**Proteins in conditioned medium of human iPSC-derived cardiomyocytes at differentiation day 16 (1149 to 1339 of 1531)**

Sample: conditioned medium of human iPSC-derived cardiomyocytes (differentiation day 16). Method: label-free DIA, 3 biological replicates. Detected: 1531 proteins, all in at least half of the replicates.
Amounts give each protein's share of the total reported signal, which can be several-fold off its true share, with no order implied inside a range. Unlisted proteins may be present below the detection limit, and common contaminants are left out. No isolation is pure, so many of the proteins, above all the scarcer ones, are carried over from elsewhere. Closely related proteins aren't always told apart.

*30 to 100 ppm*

| gene name | protein name | usual location |
| --- | --- | --- |
| ACIN1 | Apoptotic chromatin condensation inducer in the nucleus | nucleus and nucleoplasm |
| ALDH9A1 | 4-trimethylaminobutyraldehyde dehydrogenase | cytoplasm and cytosol |
| ALDOB | Fructose-bisphosphate aldolase B | cytoplasm and cytosol |
| ANXA1 | Annexin A1 | nucleus and cytoplasm |
| ANXA11 | Annexin A11 | cytoplasm and melanosome |
| AP2A1 | AP-2 complex subunit alpha-1 | cell membrane and membrane |
| ARMH4 | Armadillo-like helical domain-containing protein 4 | membrane |
| ATG3 | Ubiquitin-like-conjugating enzyme ATG3 | cytoplasm |
| B3GALNT1 | UDP-GalNAc:beta-1,3-N-acetylgalactosaminyltransferase 1 | Golgi |
| BCCIP | BRCA2 and CDKN1A-interacting protein | nucleus and cytoplasm |
| BDH2 | Dehydrogenase/reductase SDR family member 6 | cytoplasm |
| CASP6 | Caspase-6 | cytoplasm and nucleus |
| CCN3 | CCN family member 3 | secreted and cytoplasm |
| CORO1C | Coronin-1C | cell membrane and cell projection |
| CORO6 | Coronin-6 |  |
| CPNE1 | Copine-1 | nucleus and cytoplasm |
| CSTB | Cystatin-B | cytoplasm and nucleus |
| CTSH | Pro-cathepsin H | lysosome |
| DBNL | Drebrin-like protein | cytoplasm and cytoskeleton |
| DDX1 | ATP-dependent RNA helicase DDX1 | nucleus and cytoplasm |
| DENR | Density-regulated protein | cytoplasm |
| EEF1E1 | Eukaryotic translation elongation factor 1 epsilon-1 | cytoplasm and cytosol |
| EIF4E | Eukaryotic translation initiation factor 4E | cytoplasm and p-body |
| ELN | Elastin | secreted and extracellular space |
| ELOB | Elongin-B | nucleus |
| ENSA | Alpha-endosulfine | cytoplasm |
| ERP44 | Endoplasmic reticulum resident protein 44 | endoplasmic reticulum |
| FASN | Fatty acid synthase | cytoplasm and melanosome |
| FEN1 | Flap endonuclease 1 | nucleus and nucleolus |
| HGS | Hepatocyte growth factor-regulated tyrosine kinase substrate | cytoplasm and early endosome membrane |
| IGF2BP1 | Insulin-like growth factor 2 mRNA-binding protein 1 | nucleus and cytoplasm |
| IPO7 | Importin-7 | cytoplasm and nucleus |
| ITIH5 | Inter-alpha-trypsin inhibitor heavy chain H5 | secreted |
| LGI2 | Leucine-rich repeat LGI family member 2 | secreted |
| LMCD1 | LIM and cysteine-rich domains protein 1 | cytoplasm and nucleus |
| MXRA5 | Matrix-remodeling-associated protein 5 | secreted |
| NEDD4L | E3 ubiquitin-protein ligase NEDD4-like | cytoplasm and Golgi |
| NIF3L1 | NIF3-like protein 1 | cytoplasm and nucleus |
| NIPSNAP3A | Protein NipSnap homolog 3A | cytoplasm and cytosol |
| NLGN3 | Neuroligin-3 | cell membrane and synapse |
| NOTCH3 | Neurogenic locus notch homolog protein 3 | cell membrane and nucleus |
| NOTUM | Palmitoleoyl-protein carboxylesterase NOTUM | secreted |
| NPLOC4 | Nuclear protein localization protein 4 homolog | cytoplasm and cytosol |
| NPTN | Neuroplastin | cell membrane and postsynaptic density |
| PABPN1 | Polyadenylate-binding protein 2 | nucleus and cytoplasm |
| PCDH10 | Protocadherin-10 | cell membrane |
| PCDHB14 | Protocadherin beta-14 | cell membrane |
| PCSK1N | ProSAAS | secreted and Golgi |
| PFKP | ATP-dependent 6-phosphofructokinase, platelet type | cytoplasm |
| PITPNB | Phosphatidylinositol transfer protein beta isoform | Golgi and endoplasmic reticulum |
| PLAU | Urokinase-type plasminogen activator | secreted |
| PPM1A | Protein phosphatase 1A | nucleus and cytoplasm |
| PPM1F | Protein phosphatase 1F |  |
| PRPF19 | Pre-mRNA-processing factor 19 | nucleus and nucleoplasm |
| PSMD1 | 26S proteasome non-ATPase regulatory subunit 1 |  |
| PSMD9 | 26S proteasome non-ATPase regulatory subunit 9 |  |
| RBM3 | RNA-binding protein 3 | nucleus and cytoplasm |
| RPA2 | Replication protein A 32 kDa subunit | nucleus and pml body |
| SDK2 | Protein sidekick-2 | cell membrane and synapse |
| SELENBP1 | Methanethiol oxidase | nucleus and cytoplasm |
| SEMA6D | Semaphorin-6D | cell membrane and cytoplasm |
| SF1 | Splicing factor 1 | nucleus |
| SKIC8 | Superkiller complex protein 8 | nucleus and cytoplasm |
| SND1 | Staphylococcal nuclease domain-containing protein 1 | cytoplasm and nucleus |
| SNRPA1 | U2 small nuclear ribonucleoprotein A' | nucleus |
| SNRPF | Small nuclear ribonucleoprotein F | cytoplasm and cytosol |
| SRM | Spermidine synthase |  |
| SRSF6 | Serine/arginine-rich splicing factor 6 | nucleus |
| STAU1 | Double-stranded RNA-binding protein Staufen homolog 1 | cytoplasm and rough endoplasmic reticulum |
| STC1 | Stanniocalcin-1 | secreted |
| STX3 | Syntaxin-3 | apical cell membrane and nucleus |
| TTC1 | Tetratricopeptide repeat protein 1 |  |
| UBA2 | SUMO-activating enzyme subunit 2 | cytoplasm and nucleus |
| VCL | Vinculin | cell membrane and cell junction |
| VPS26A | Vacuolar protein sorting-associated protein 26A | cytoplasm and endosome membrane |

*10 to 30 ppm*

| symbol | protein | usual location |
| --- | --- | --- |
| AASDHPPT | L-aminoadipate-semialdehyde dehydrogenase-phosphopantetheinyl transferase | cytoplasm and cytosol |
| ABAT | 4-aminobutyrate aminotransferase, mitochondrial | mitochondrion |
| ABI1 | Abl interactor 1 | cytoplasm and nucleus |
| AKAP12 | A-kinase anchor protein 12 | cytoplasm and cell cortex |
| AP1S2 | AP-1 complex subunit sigma-2 | Golgi and cytoplasmic vesicle membrane |
| ARG1 | Arginase-1 | cytoplasm and cytoplasmic granule |
| ATF6 | Cyclic AMP-dependent transcription factor ATF-6 alpha | endoplasmic reticulum and Golgi |
| ATP6V1G1 | V-type proton ATPase subunit G 1 | apical cell membrane |
| B3GAT3 | Galactosylgalactosylxylosylprotein 3-beta-glucuronosyltransferase 3 | Golgi |
| B4GALNT3 | Beta-1,4-N-acetylgalactosaminyltransferase 3 | Golgi |
| BAG2 | BAG family molecular chaperone regulator 2 |  |
| BAG6 | Large proline-rich protein BAG6 | cytoplasm and cytosol |
| BCAT1 | Branched-chain-amino-acid aminotransferase, cytosolic | cytoplasm |
| BHMT | Betaine--homocysteine S-methyltransferase 1 | cytoplasm and cytosol |
| C1QTNF5 | Complement C1q tumor necrosis factor-related protein 5 | secreted |
| CACHD1 | VWFA and cache domain-containing protein 1 | membrane |
| CALB1 | Calbindin |  |
| CAPN2 | Calpain-2 catalytic subunit | cytoplasm and cell membrane |
| CARHSP1 | Calcium-regulated heat-stable protein 1 | cytoplasm and p-body |
| CCL21 | C-C motif chemokine 21 | secreted |
| CCT7 | T-complex protein 1 subunit eta | cytoplasm |
| CHCHD4 | Mitochondrial intermembrane space import and assembly protein 40 | mitochondrion |
| CHMP4A | Charged multivesicular body protein 4a | cytoplasmic vesicle membrane and late endosome membrane |
| CHST10 | Carbohydrate sulfotransferase 10 | Golgi |
| COL4A6 | Collagen alpha-6(IV) chain | secreted and extracellular space |
| COPS7A | COP9 signalosome complex subunit 7a | cytoplasm and nucleus |
| CRABP2 | Cellular retinoic acid-binding protein 2 | cytoplasm and endoplasmic reticulum |
| CSRP2 | Cysteine and glycine-rich protein 2 | nucleus |
| DARS1 | Aspartate--tRNA ligase, cytoplasmic | cytoplasm and cytosol |
| DDAH2 | Putative hydrolase DDAH2 | cytoplasm and mitochondrion |
| DDX17 | Probable ATP-dependent RNA helicase DDX17 | nucleus and nucleolus |
| DUT | Deoxyuridine 5'-triphosphate nucleotidohydrolase, mitochondrial | nucleus and mitochondrion |
| ECM2 | Extracellular matrix protein 2 | secreted and extracellular space |
| EIF2AK3 | Eukaryotic translation initiation factor 2-alpha kinase 3 | endoplasmic reticulum |
| EIF3CL/EIF3C | Eukaryotic translation initiation factor 3 subunit C-like protein | cytoplasm |
| EIF4A3 | Eukaryotic initiation factor 4A-III | nucleus and cytoplasm |
| EIF4G1 | Eukaryotic translation initiation factor 4 gamma 1 | cytoplasm and nucleus |
| EIF4G2 | Eukaryotic translation initiation factor 4 gamma 2 |  |
| ETFB | Electron transfer flavoprotein subunit beta | mitochondrion |
| F11R | Junctional adhesion molecule A | cell junction and tight junction |
| FBLN7 | Fibulin-7 | secreted and extracellular space |
| G3BP2 | Ras GTPase-activating protein-binding protein 2 | cytoplasm and stress granule |
| GLB1 | Beta-galactosidase | lysosome and cytoplasm |
| GLIPR2 | Golgi-associated plant pathogenesis-related protein 1 | Golgi |
| GLUD1 | Glutamate dehydrogenase 1, mitochondrial | mitochondrion and endoplasmic reticulum |
| GOLM2 | Protein GOLM2 | membrane |
| GSPT1/GSPT2 | Eukaryotic peptide chain release factor GTP-binding subunit ERF3A |  |
| HTRA2 | Serine protease HTRA2, mitochondrial | mitochondrion and endoplasmic reticulum |
| HTRA3 | Serine protease HTRA3 | secreted |
| IGDCC4 | Immunoglobulin superfamily DCC subclass member 4 | cell membrane |
| IL1RAP | Interleukin-1 receptor accessory protein | cell membrane and secreted |
| INHA | Inhibin alpha chain | secreted |
| ITGA3 | Integrin alpha-3 | cell membrane and cell projection |
| KARS1 | Lysine--tRNA ligase | cytoplasm and cytosol |
| LAMC2 | Laminin subunit gamma-2 | secreted and extracellular space |
| LRIG1 | Leucine-rich repeats and immunoglobulin-like domains protein 1 | cell membrane |
| LRRC57 | Leucine-rich repeat-containing protein 57 | membrane |
| MACROH2A1 | Core histone macro-H2A.1 | nucleus and chromosome |
| MAN1B1 | Endoplasmic reticulum mannosyl-oligosaccharide 1,2-alpha-mannosidase | endoplasmic reticulum |
| MCM6 | DNA replication licensing factor MCM6 | nucleus and chromosome |
| MTPN | Myotrophin | cytoplasm and nucleus |
| NAA50 | N-alpha-acetyltransferase 50 | cytoplasm and nucleus |
| NAE1 | NEDD8-activating enzyme E1 regulatory subunit | cell membrane |
| NDUFA8 | NADH dehydrogenase [ubiquinone] 1 alpha subcomplex subunit 8 | mitochondrion |
| NEK9 | Serine/threonine-protein kinase Nek9 | cytoplasm and nucleus |
| NFU1 | NFU1 iron-sulfur cluster scaffold homolog, mitochondrial | mitochondrion and cytoplasm |
| NLGN1 | Neuroligin-1 | cell membrane and postsynaptic density |
| NPM3 | Nucleoplasmin-3 | nucleus and nucleolus |
| NUDCD3 | NudC domain-containing protein 3 |  |
| OSTF1 | Osteoclast-stimulating factor 1 | cytoplasm |
| P3H4 | Endoplasmic reticulum protein SC65 | endoplasmic reticulum |
| PABPC4 | Polyadenylate-binding protein 4 | cytoplasm |
| PAPPA2 | Pappalysin-2 | secreted |
| PCDH18 | Protocadherin-18 | cell membrane |
| PCDHA12 | Protocadherin alpha-12 | cell membrane |
| PDCL3 | Phosducin-like protein 3 | cytoplasm and perinuclear region |
| PLXNB1 | Plexin-B1 | cell membrane and secreted |
| PPAT | Amidophosphoribosyltransferase |  |
| PPIL1 | Peptidyl-prolyl cis-trans isomerase-like 1 | nucleus |
| PPM1B | Protein phosphatase 1B | cytoplasm and cytosol |
| PRKACA | cAMP-dependent protein kinase catalytic subunit alpha | cytoplasm and cell membrane |
| PRUNE1 | Exopolyphosphatase PRUNE1 | cytoplasm and nucleus |
| PSMD10 | 26S proteasome non-ATPase regulatory subunit 10 | cytoplasm and nucleus |
| PTPRU | Receptor-type tyrosine-protein phosphatase U | cell junction and cell membrane |
| RABGGTB | Geranylgeranyl transferase type-2 subunit beta |  |
| RHEB | GTP-binding protein Rheb | endomembrane system and lysosome |
| RMDN3 | Regulator of microtubule dynamics protein 3 | mitochondrion and cytoplasm |
| RPL9 | Large ribosomal subunit protein uL6 | cytoplasm |
| RTCB | RNA-splicing ligase RtcB homolog | nucleus and cytoplasm |
| RTN4RL1 | Reticulon-4 receptor-like 1 | cell membrane and membrane raft |
| RWDD4 | RWD domain-containing protein 4 |  |
| SAR1A | Small COPII coat GTPase SAR1A | endoplasmic reticulum and Golgi |
| SEMA4G | Semaphorin-4G | cell membrane |
| SEMA6A | Semaphorin-6A | cell membrane |
| SEPTIN2 | Septin-2 | cytoplasm and cytoskeleton |
| SFRP5 | Secreted frizzled-related protein 5 | secreted |
| SHTN1 | Shootin-1 | perikaryon and cell projection |
| SNRPA | U1 small nuclear ribonucleoprotein A | nucleus |
| SNX2 | Sorting nexin-2 | early endosome membrane and cell projection |
| SPAG7 | Sperm-associated antigen 7 | nucleus |
| SRSF7 | Serine/arginine-rich splicing factor 7 | nucleus and cytoplasm |
| TAGLN2 | Transgelin-2 |  |
| TGOLN2 | Trans-Golgi network integral membrane protein 2 | cell membrane and Golgi |
| TIAL1 | Nucleolysin TIAR | nucleus and cytoplasm |
| TNFRSF21 | Tumor necrosis factor receptor superfamily member 21 | cell membrane |
| TNNI3 | Troponin I, cardiac muscle |  |
| TNPO1 | Transportin-1 | cytoplasm and nucleus |
| TOM1 | Target of Myb1 membrane trafficking protein | cytoplasm and endosome membrane |
| TOR1A | Torsin-1A | endoplasmic reticulum and nucleus |
| USO1 | General vesicular transport factor p115 | cytoplasm and cytosol |
| VASN | Vasorin | membrane and secreted |
| VWA1 | von Willebrand factor A domain-containing protein 1 | secreted and extracellular space |
| WDR12 | Ribosome biogenesis protein WDR12 | nucleus and nucleolus |
| YAP1 | Transcriptional coactivator YAP1 | cytoplasm and nucleus |
| ZC3H15 | Zinc finger CCCH domain-containing protein 15 | cytoplasm and nucleus |
| ZPR1 | Zinc finger protein ZPR1 | nucleus and nucleolus |